Nudix hydrolase 5 (NUDT5) in Chlorocebus sabaeus

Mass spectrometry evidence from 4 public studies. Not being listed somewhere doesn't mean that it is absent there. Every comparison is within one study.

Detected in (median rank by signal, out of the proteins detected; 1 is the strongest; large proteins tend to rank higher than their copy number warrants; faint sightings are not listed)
COS-7 cells | rank 1900 of 7900 (1 study)
Vero E6 cells | rank 1500 of 5100 (2 studies, 570 to 2500)
Vero E6 cells (Chlorocebus sabaeus with Severe acute respiratory syndrome coronavirus 2) | rank 1900 of 4400 (3 studies, 520 to 2200)